## Striatal synaptic membrane proteins in mice lacking Fbxo7 in glutamatergic forebrain neurons compared with wild type (1 to 157 of 315)

Fbxo7 encodes an F-box protein, the substrate-recognition part of an SCF ubiquitin ligase, and its mutation causes a juvenile parkinsonian-pyramidal syndrome. In these mice, Cre recombinase driven from the NEX promoter deletes Fbxo7 only in glutamatergic projection neurons of the forebrain, including the cortical neurons that project to the striatum. Synaptic membranes purified from the striatum of these mice were compared with wild-type controls. The knockout mice develop early-onset motor abnormalities.

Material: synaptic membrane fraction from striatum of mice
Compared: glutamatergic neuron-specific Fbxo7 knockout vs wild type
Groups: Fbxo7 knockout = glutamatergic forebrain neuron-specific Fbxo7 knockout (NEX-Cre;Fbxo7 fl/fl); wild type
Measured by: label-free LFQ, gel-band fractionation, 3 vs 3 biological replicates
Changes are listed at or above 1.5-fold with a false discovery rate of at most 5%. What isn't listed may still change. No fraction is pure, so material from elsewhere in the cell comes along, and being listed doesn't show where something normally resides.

Of 1972 proteins compared, 139 were higher and 176 lower in “Fbxo7 knockout” than in “wild type”.

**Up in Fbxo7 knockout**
{"gene": "C1qc", "name": "Complement C1q subcomponent subunit C", "fold_change": "3.6x", "same_direction_in": "3/3", "q": 0.0005}
{"gene": "C1qb", "name": "Complement C1q subcomponent subunit B", "fold_change": "3.4x", "same_direction_in": "3/3", "q": 0.0005}
{"gene": "Abca1", "name": "Phospholipid-transporting ATPase ABCA1", "fold_change": "3.3x", "same_direction_in": "3/3", "q": 0.001}
{"gene": "Trappc3", "name": "Trafficking protein particle complex subunit 3", "fold_change": "3.3x", "same_direction_in": "2/2", "q": 0.03}
{"gene": "Slc25a18", "name": "Mitochondrial glutamate carrier 2", "fold_change": "2.8x", "same_direction_in": "3/3", "q": 0.0005}
{"gene": "Anxa6", "name": "Annexin A6", "fold_change": "2.7x", "same_direction_in": "3/3", "q": 0.0005}
{"gene": "Slc14a1", "name": "Urea transporter 1", "fold_change": "2.7x", "same_direction_in": "3/3", "q": 0.0007}
{"gene": "Clcn3", "name": "H(+)/Cl(-) exchange transporter 3", "fold_change": "2.7x", "same_direction_in": "2/2", "q": 0.01}
{"gene": "Clu", "name": "Clusterin", "fold_change": "2.6x", "same_direction_in": "3/3", "q": 0.0005}
{"gene": "Edil3", "name": "EGF-like repeat and discoidin I-like domain-containing protein 3", "fold_change": "2.4x", "same_direction_in": "3/3", "q": 0.05}
{"gene": "Bri3bp", "name": "BRI3-binding protein", "fold_change": "2.4x", "same_direction_in": "2/2", "q": 0.01}
{"gene": "Gfap", "name": "Glial fibrillary acidic protein", "fold_change": "2.4x", "same_direction_in": "3/3", "q": 0.0008}
{"gene": "Plpp3", "name": "Phospholipid phosphatase 3", "fold_change": "2.2x", "same_direction_in": "3/3", "q": 0.0005}
{"gene": "Apoe", "name": "Apolipoprotein E", "fold_change": "2.2x", "same_direction_in": "3/3", "q": 0.0006}
{"gene": "Hadha", "name": "Trifunctional enzyme subunit alpha, mitochondrial", "fold_change": "2.2x", "same_direction_in": "3/3", "q": 0.006}
{"gene": "Irgm1", "name": "Immunity-related GTPase family M protein 1", "fold_change": "2.2x", "same_direction_in": "3/3", "q": 0.0009}
{"gene": "Snap23", "name": "Synaptosomal-associated protein 23", "fold_change": "2.1x", "same_direction_in": "3/3", "q": 0.001}
{"gene": "Abhd3", "name": "Phospholipase ABHD3", "fold_change": "2.1x", "same_direction_in": "3/3", "q": 0.002}
{"gene": "Acot8", "name": "Acyl-coenzyme A thioesterase 8", "fold_change": "2.1x", "same_direction_in": "2/2", "q": 0.002}
{"gene": "Cox4i2", "name": "Cytochrome c oxidase subunit 4 isoform 2, mitochondrial", "fold_change": "2.1x", "same_direction_in": "3/3", "q": 0.005}
{"gene": "Lnpep", "name": "Leucyl-cystinyl aminopeptidase", "fold_change": "2.1x", "same_direction_in": "3/3", "q": 0.002}
{"gene": "Prodh", "name": "Proline dehydrogenase 1, mitochondrial", "fold_change": "2.1x", "same_direction_in": "3/3", "q": 0.0006}
{"gene": "Slc2a13", "name": "Proton myo-inositol cotransporter", "fold_change": "2.1x", "same_direction_in": "3/3", "q": 0.001}
{"gene": "Plpp4", "name": "Phospholipid phosphatase 4", "fold_change": "2.1x", "same_direction_in": "3/3", "q": 0.003}
{"gene": "Hadhb", "name": "Trifunctional enzyme subunit beta, mitochondrial", "fold_change": "2.1x", "same_direction_in": "3/3", "q": 0.0006}
{"gene": "Hexb", "name": "Beta-hexosaminidase subunit beta", "fold_change": "2x", "same_direction_in": "3/3", "q": 0.0005}
{"gene": "Stt3a", "name": "Dolichyl-diphosphooligosaccharide--protein glycosyltransferase subunit STT3A", "fold_change": "2x", "same_direction_in": "3/3", "q": 0.001}
{"gene": "Hist1h2bp/H2bc12/H2bc4/…", "name": "Histone H2B type 1-P", "fold_change": "2x", "same_direction_in": "3/3", "q": 0.0006}
{"gene": "Sez6l2", "name": "Seizure 6-like protein 2", "fold_change": "2x", "same_direction_in": "3/3", "q": 0.04}
{"gene": "Ccdc90b", "name": "Coiled-coil domain-containing protein 90B, mitochondrial", "fold_change": "2x", "same_direction_in": "3/3", "q": 0.003}
{"gene": "Agpat5", "name": "1-acyl-sn-glycerol-3-phosphate acyltransferase epsilon", "fold_change": "2x", "same_direction_in": "3/3", "q": 0.002}
{"gene": "Serinc1", "name": "Serine incorporator 1", "fold_change": "2x", "same_direction_in": "3/3", "q": 0.03}
{"gene": "Cd38", "name": "ADP-ribosyl cyclase/cyclic ADP-ribose hydrolase 1", "fold_change": "2x", "same_direction_in": "2/2", "q": 0.002}
{"gene": "Cpt1a", "name": "Carnitine O-palmitoyltransferase 1, liver isoform", "fold_change": "1.9x", "same_direction_in": "3/3", "q": 0.002}
{"gene": "Chid1", "name": "Chitinase domain-containing protein 1", "fold_change": "1.9x", "same_direction_in": "2/2", "q": 0.007}
{"gene": "Slc25a20", "name": "Mitochondrial carnitine/acylcarnitine carrier protein", "fold_change": "1.9x", "same_direction_in": "3/3", "q": 0.001}
{"gene": "Vcam1", "name": "Vascular cell adhesion protein 1", "fold_change": "1.9x", "same_direction_in": "3/3", "q": 0.001}
{"gene": "Mcur1", "name": "Mitochondrial calcium uniporter regulator 1", "fold_change": "1.9x", "same_direction_in": "3/3", "q": 0.03}
{"gene": "Sfxn5", "name": "Sideroflexin-5", "fold_change": "1.9x", "same_direction_in": "3/3", "q": 0.0005}
{"gene": "Tmem63b", "name": "Mechanosensitive cation channel TMEM63B", "fold_change": "1.8x", "same_direction_in": "3/3", "q": 0.02}
{"gene": "Faim2", "name": "Protein lifeguard 2", "fold_change": "1.8x", "same_direction_in": "3/3", "q": 0.007}
{"gene": "F3", "name": "Tissue factor", "fold_change": "1.8x", "same_direction_in": "3/3", "q": 0.002}
{"gene": "Plxnb1", "name": "Plexin-B1", "fold_change": "1.8x", "same_direction_in": "3/3", "q": 0.0006}
{"gene": "Cryzl2", "name": "Quinone oxidoreductase-like protein 2", "fold_change": "1.8x", "same_direction_in": "3/3", "q": 0.01}
{"gene": "Heph", "name": "Hephaestin", "fold_change": "1.8x", "same_direction_in": "3/3", "q": 0.007}
{"gene": "Kcnip3", "name": "Calsenilin", "fold_change": "1.8x", "same_direction_in": "3/3", "q": 0.01}
{"gene": "Hsp90b1", "name": "Endoplasmin", "fold_change": "1.8x", "same_direction_in": "3/3", "q": 0.0006}
{"gene": "Slc7a11", "name": "Cystine/glutamate transporter", "fold_change": "1.8x", "same_direction_in": "2/2", "q": 0.05}
{"gene": "Rpn2", "name": "Dolichyl-diphosphooligosaccharide--protein glycosyltransferase subunit 2", "fold_change": "1.8x", "same_direction_in": "3/3", "q": 0.0006}
{"gene": "Stxbp3", "name": "Syntaxin-binding protein 3", "fold_change": "1.8x", "same_direction_in": "3/3", "q": 0.002}
{"gene": "Sorcs2", "name": "VPS10 domain-containing receptor SorCS2", "fold_change": "1.8x", "same_direction_in": "3/3", "q": 0.001}
{"gene": "Slc32a1", "name": "Vesicular inhibitory amino acid transporter", "fold_change": "1.8x", "same_direction_in": "3/3", "q": 0.0005}
{"gene": "Sorl1", "name": "Sortilin-related receptor", "fold_change": "1.8x", "same_direction_in": "3/3", "q": 0.003}
{"gene": "Rps3", "name": "Small ribosomal subunit protein uS3", "fold_change": "1.8x", "same_direction_in": "3/3", "q": 0.01}
{"gene": "Rps11", "name": "Small ribosomal subunit protein uS17", "fold_change": "1.8x", "same_direction_in": "3/3", "q": 0.001}
{"gene": "Slc38a3", "name": "Sodium-coupled neutral amino acid transporter 3", "fold_change": "1.8x", "same_direction_in": "3/3", "q": 0.003}
{"gene": "Abcd3", "name": "ATP-binding cassette sub-family D member 3", "fold_change": "1.8x", "same_direction_in": "3/3", "q": 0.003}
{"gene": "Prxl2a", "name": "Peroxiredoxin-like 2A", "fold_change": "1.7x", "same_direction_in": "3/3", "q": 0.0006}
{"gene": "Ctnna1", "name": "Catenin alpha-1", "fold_change": "1.7x", "same_direction_in": "3/3", "q": 0.003}
{"gene": "Tln1", "name": "Talin-1", "fold_change": "1.7x", "same_direction_in": "3/3", "q": 0.01}
{"gene": "Itfg1", "name": "T-cell immunomodulatory protein", "fold_change": "1.7x", "same_direction_in": "3/3", "q": 0.008}
{"gene": "Slc10a4", "name": "Sodium/bile acid cotransporter 4", "fold_change": "1.7x", "same_direction_in": "3/3", "q": 0.007}
{"gene": "Plxnb2", "name": "Plexin-B2", "fold_change": "1.7x", "same_direction_in": "3/3", "q": 0.0006}
{"gene": "Hsd17b11", "name": "Estradiol 17-beta-dehydrogenase 11", "fold_change": "1.7x", "same_direction_in": "3/3", "q": 0.02}
{"gene": "Rpl9", "name": "Large ribosomal subunit protein uL6", "fold_change": "1.7x", "same_direction_in": "2/2", "q": 0.02}
{"gene": "Slc4a1", "name": "Band 3 anion transport protein", "fold_change": "1.7x", "same_direction_in": "3/3", "q": 0.02}
{"gene": "Lrp1", "name": "Prolow-density lipoprotein receptor-related protein 1", "fold_change": "1.7x", "same_direction_in": "3/3", "q": 0.002}
{"gene": "Nomo1", "name": "BOS complex subunit NOMO1", "fold_change": "1.7x", "same_direction_in": "3/3", "q": 0.001}
{"gene": "Ppt1", "name": "Palmitoyl-protein thioesterase 1", "fold_change": "1.7x", "same_direction_in": "3/3", "q": 0.002}
{"gene": "Rgma", "name": "Repulsive guidance molecule A", "fold_change": "1.7x", "same_direction_in": "2/2", "q": 0.02}
{"gene": "Tjp2", "name": "Tight junction protein 2", "fold_change": "1.7x", "same_direction_in": "3/3", "q": 0.001}
{"gene": "Stx8", "name": "Syntaxin-8", "fold_change": "1.7x", "same_direction_in": "3/3", "q": 0.006}
{"gene": "Gstk1", "name": "Glutathione S-transferase kappa 1", "fold_change": "1.7x", "same_direction_in": "3/3", "q": 0.001}
{"gene": "Ptprf", "name": "Receptor-type tyrosine-protein phosphatase F", "fold_change": "1.7x", "same_direction_in": "3/3", "q": 0.004}
{"gene": "Snd1", "name": "Staphylococcal nuclease domain-containing protein 1", "fold_change": "1.7x", "same_direction_in": "3/3", "q": 0.001}
{"gene": "Mlec", "name": "Malectin", "fold_change": "1.7x", "same_direction_in": "3/3", "q": 0.02}
{"gene": "Atp2c1", "name": "Calcium-transporting ATPase type 2C member 1", "fold_change": "1.7x", "same_direction_in": "3/3", "q": 0.006}
{"gene": "Tmem106b", "name": "Transmembrane protein 106B", "fold_change": "1.7x", "same_direction_in": "3/3", "q": 0.007}

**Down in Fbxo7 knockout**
{"gene": "Ndufa11", "description": "NADH dehydrogenase [ubiquinone] 1 alpha subcomplex subunit 11", "fold_change": "18x", "same_direction_in": "2/2", "q": 0.009}
{"gene": "Ndufab1", "description": "Acyl carrier protein, mitochondrial", "fold_change": "12x", "same_direction_in": "2/2", "q": 0.02}
{"gene": "Fam162a", "description": "Protein FAM162A", "fold_change": "5.3x", "same_direction_in": "3/3", "q": 0.002}
{"gene": "Tanc2", "description": "Protein TANC2", "fold_change": "4.2x", "same_direction_in": "3/3", "q": 0.005}
{"gene": "Fabp5", "description": "Fatty acid-binding protein 5", "fold_change": "3.8x", "same_direction_in": "2/2", "q": 0.0005}
{"gene": "Hdhd3", "description": "Haloacid dehalogenase-like hydrolase domain-containing protein 3", "fold_change": "3.6x", "same_direction_in": "2/2", "q": 0.0008}
{"gene": "Mgst3", "description": "Glutathione S-transferase 3, mitochondrial", "fold_change": "3.5x", "same_direction_in": "3/3", "q": 0.02}
{"gene": "Mtco1", "description": "Cytochrome c oxidase subunit 1", "fold_change": "3.4x", "same_direction_in": "3/3", "q": 0.004}
{"gene": "Clip2", "description": "CAP-Gly domain-containing linker protein 2", "fold_change": "3.3x", "same_direction_in": "3/3", "q": 0.007}
{"gene": "Cacybp", "description": "Calcyclin-binding protein", "fold_change": "3.1x", "same_direction_in": "3/3", "q": 0.002}
{"gene": "Arfgap1", "description": "ADP-ribosylation factor GTPase-activating protein 1", "fold_change": "3x", "same_direction_in": "3/3", "q": 0.003}
{"gene": "Ncald", "description": "Neurocalcin-delta", "fold_change": "2.9x", "same_direction_in": "3/3", "q": 0.001}
{"gene": "Snca", "description": "Alpha-synuclein", "fold_change": "2.8x", "same_direction_in": "3/3", "q": 0.001}
{"gene": "Crat", "description": "Carnitine O-acetyltransferase", "fold_change": "2.8x", "same_direction_in": "3/3", "q": 0.02}
{"gene": "Adissp", "description": "Adipose-secreted signaling protein", "fold_change": "2.7x", "same_direction_in": "2/2", "q": 0.009}
{"gene": "Septin9", "description": "Septin-9", "fold_change": "2.7x", "same_direction_in": "3/3", "q": 0.0005}
{"gene": "Epn1", "description": "Epsin-1", "fold_change": "2.7x", "same_direction_in": "3/3", "q": 0.02}
{"gene": "Pycr3", "description": "Pyrroline-5-carboxylate reductase 3", "fold_change": "2.7x", "same_direction_in": "2/2", "q": 0.001}
{"gene": "Dbnl", "description": "Drebrin-like protein", "fold_change": "2.6x", "same_direction_in": "2/2", "q": 0.02}
{"gene": "Sgip1", "description": "SH3-containing GRB2-like protein 3-interacting protein 1", "fold_change": "2.6x", "same_direction_in": "3/3", "q": 0.001}
{"gene": "Efhd2", "description": "EF-hand domain-containing protein D2", "fold_change": "2.5x", "same_direction_in": "3/3", "q": 0.0005}
{"gene": "Atcay", "description": "Caytaxin", "fold_change": "2.5x", "same_direction_in": "3/3", "q": 0.04}
{"gene": "Pcbp1", "description": "Poly(rC)-binding protein 1", "fold_change": "2.4x", "same_direction_in": "3/3", "q": 0.0007}
{"gene": "Arpp21", "description": "cAMP-regulated phosphoprotein 21", "fold_change": "2.4x", "same_direction_in": "2/2", "q": 0.005}
{"gene": "Clasp2", "description": "CLIP-associating protein 2", "fold_change": "2.4x", "same_direction_in": "3/3", "q": 0.005}
{"gene": "Fabp3", "description": "Fatty acid-binding protein, heart", "fold_change": "2.4x", "same_direction_in": "3/3", "q": 0.001}
{"gene": "Hnmt", "description": "Histamine N-methyltransferase", "fold_change": "2.4x", "same_direction_in": "2/2", "q": 0.04}
{"gene": "Acat2", "description": "Acetyl-CoA acetyltransferase, cytosolic", "fold_change": "2.3x", "same_direction_in": "2/2", "q": 0.009}
{"gene": "Septin4", "description": "Septin-4", "fold_change": "2.3x", "same_direction_in": "3/3", "q": 0.002}
{"gene": "Isca1", "description": "Iron-sulfur cluster assembly 1 homolog, mitochondrial", "fold_change": "2.3x", "same_direction_in": "2/2", "q": 0.04}
{"gene": "Ablim1", "description": "Actin-binding LIM protein 1", "fold_change": "2.3x", "same_direction_in": "3/3", "q": 0.004}
{"gene": "Oxr1", "description": "Oxidation resistance protein 1", "fold_change": "2.3x", "same_direction_in": "3/3", "q": 0.0006}
{"gene": "Numbl", "description": "Numb-like protein", "fold_change": "2.2x", "same_direction_in": "3/3", "q": 0.006}
{"gene": "Sh3gl2", "description": "Endophilin-A1", "fold_change": "2.2x", "same_direction_in": "3/3", "q": 0.0005}
{"gene": "Ppp1r1b", "description": "Protein phosphatase 1 regulatory subunit 1B", "fold_change": "2.2x", "same_direction_in": "3/3", "q": 0.001}
{"gene": "Coro1a", "description": "Coronin-1A", "fold_change": "2.2x", "same_direction_in": "3/3", "q": 0.0005}
{"gene": "Amph", "description": "Amphiphysin", "fold_change": "2.1x", "same_direction_in": "3/3", "q": 0.003}
{"gene": "Sh3gl1", "description": "Endophilin-A2", "fold_change": "2.1x", "same_direction_in": "2/2", "q": 0.009}
{"gene": "Arpc5l", "description": "Actin-related protein 2/3 complex subunit 5-like protein", "fold_change": "2.1x", "same_direction_in": "2/2", "q": 0.02}
{"gene": "Atp6v1f", "description": "V-type proton ATPase subunit F", "fold_change": "2.1x", "same_direction_in": "3/3", "q": 0.003}
{"gene": "Slc17a7", "description": "Vesicular glutamate transporter 1", "fold_change": "2.1x", "same_direction_in": "3/3", "q": 0.0005}
{"gene": "Mapt", "description": "Microtubule-associated protein tau", "fold_change": "2.1x", "same_direction_in": "3/3", "q": 0.001}
{"gene": "Slc30a3", "description": "Probable proton-coupled zinc antiporter SLC30A3", "fold_change": "2.1x", "same_direction_in": "3/3", "q": 0.0006}
{"gene": "Elob", "description": "Elongin-B", "fold_change": "2x", "same_direction_in": "3/3", "q": 0.02}
{"gene": "Prdx5", "description": "Peroxiredoxin-5, mitochondrial", "fold_change": "2x", "same_direction_in": "3/3", "q": 0.003}
{"gene": "Pacsin1", "description": "Protein kinase C and casein kinase substrate in neurons protein 1", "fold_change": "2x", "same_direction_in": "3/3", "q": 0.0005}
{"gene": "Skt", "description": "Sickle tail protein", "fold_change": "2x", "same_direction_in": "3/3", "q": 0.0009}
{"gene": "Snap91", "description": "Clathrin coat assembly protein AP180", "fold_change": "2x", "same_direction_in": "3/3", "q": 0.0005}
{"gene": "Septin8", "description": "Septin-8", "fold_change": "2x", "same_direction_in": "3/3", "q": 0.0005}
{"gene": "Cops8", "description": "COP9 signalosome complex subunit 8", "fold_change": "2x", "same_direction_in": "2/2", "q": 0.003}
{"gene": "Dpysl5", "description": "Dihydropyrimidinase-related protein 5", "fold_change": "2x", "same_direction_in": "3/3", "q": 0.0005}
{"gene": "Pfn1", "description": "Profilin-1", "fold_change": "2x", "same_direction_in": "3/3", "q": 0.003}
{"gene": "Acot13", "description": "Acyl-coenzyme A thioesterase 13", "fold_change": "2x", "same_direction_in": "3/3", "q": 0.008}
{"gene": "Ethe1", "description": "Persulfide dioxygenase ETHE1, mitochondrial", "fold_change": "2x", "same_direction_in": "2/2", "q": 0.03}
{"gene": "Pex5l", "description": "PEX5-related protein", "fold_change": "2x", "same_direction_in": "3/3", "q": 0.02}
{"gene": "Arhgap44", "description": "Rho GTPase-activating protein 44", "fold_change": "1.9x", "same_direction_in": "3/3", "q": 0.009}
{"gene": "Ppm1h", "description": "Protein phosphatase 1H", "fold_change": "1.9x", "same_direction_in": "3/3", "q": 0.001}
{"gene": "Rph3a", "description": "Rabphilin-3A", "fold_change": "1.9x", "same_direction_in": "3/3", "q": 0.002}
{"gene": "Dctn5", "description": "Dynactin subunit 5", "fold_change": "1.9x", "same_direction_in": "2/2", "q": 0.05}
{"gene": "Madd", "description": "MAP kinase-activating death domain protein", "fold_change": "1.9x", "same_direction_in": "3/3", "q": 0.0009}
{"gene": "Bin1", "description": "Myc box-dependent-interacting protein 1", "fold_change": "1.9x", "same_direction_in": "3/3", "q": 0.001}
{"gene": "Syn2", "description": "Synapsin-2", "fold_change": "1.9x", "same_direction_in": "3/3", "q": 0.0005}
{"gene": "Glrx3", "description": "Glutaredoxin-3", "fold_change": "1.9x", "same_direction_in": "2/2", "q": 0.003}
{"gene": "Slc25a10", "description": "Mitochondrial dicarboxylate carrier", "fold_change": "1.9x", "same_direction_in": "3/3", "q": 0.008}
{"gene": "Txnrd2", "description": "Thioredoxin reductase 2, mitochondrial", "fold_change": "1.9x", "same_direction_in": "3/3", "q": 0.02}
{"gene": "Mob4", "description": "MOB-like protein phocein", "fold_change": "1.9x", "same_direction_in": "2/2", "q": 0.007}
{"gene": "Pacs1", "description": "Phosphofurin acidic cluster sorting protein 1", "fold_change": "1.9x", "same_direction_in": "3/3", "q": 0.004}
{"gene": "Eif4h", "description": "Eukaryotic translation initiation factor 4H", "fold_change": "1.9x", "same_direction_in": "2/2", "q": 0.02}
{"gene": "Pip5k1c", "description": "Phosphatidylinositol 4-phosphate 5-kinase type-1 gamma", "fold_change": "1.9x", "same_direction_in": "3/3", "q": 0.0006}
{"gene": "Septin7", "description": "Septin-7", "fold_change": "1.8x", "same_direction_in": "3/3", "q": 0.001}
{"gene": "Ppme1", "description": "Protein phosphatase methylesterase 1", "fold_change": "1.8x", "same_direction_in": "3/3", "q": 0.01}
{"gene": "Tubb5", "description": "Tubulin beta-5 chain", "fold_change": "1.8x", "same_direction_in": "3/3", "q": 0.008}
{"gene": "Crmp1", "description": "Dihydropyrimidinase-related protein 1", "fold_change": "1.8x", "same_direction_in": "3/3", "q": 0.0005}
{"gene": "Cyb5b", "description": "Cytochrome b5 type B", "fold_change": "1.8x", "same_direction_in": "3/3", "q": 0.04}
{"gene": "Rab15", "description": "Ras-related protein Rab-15", "fold_change": "1.8x", "same_direction_in": "3/3", "q": 0.003}
{"gene": "Prdx3", "description": "Thioredoxin-dependent peroxide reductase, mitochondrial", "fold_change": "1.8x", "same_direction_in": "3/3", "q": 0.009}
{"gene": "Septin11", "description": "Septin-11", "fold_change": "1.8x", "same_direction_in": "3/3", "q": 0.0006}
{"gene": "Kiaa0513", "description": "Uncharacterized protein KIAA0513", "fold_change": "1.8x", "same_direction_in": "3/3", "q": 0.009}
{"gene": "Gabarapl2", "description": "Gamma-aminobutyric acid receptor-associated protein-like 2", "fold_change": "1.8x", "same_direction_in": "3/3", "q": 0.03}

Many of the proteins that rise are markers of glial activation and innate immunity: complement C1q subunits B and C, GFAP, clusterin, apolipoprotein E, beta-hexosaminidase B and Irgm1. This fits astrogliosis and microgliosis in the striatum, so some of the shift reflects glial membranes carried into the synaptic fraction rather than changes inside synapses. Among the decreases are alpha-synuclein and endocytic adaptors such as epsin-1, SGIP1 and the AP-2 sigma subunit; the largest single folds, for example for Ndufa11 and Ndufab1, are best treated with caution in label-free data where missing values are imputed.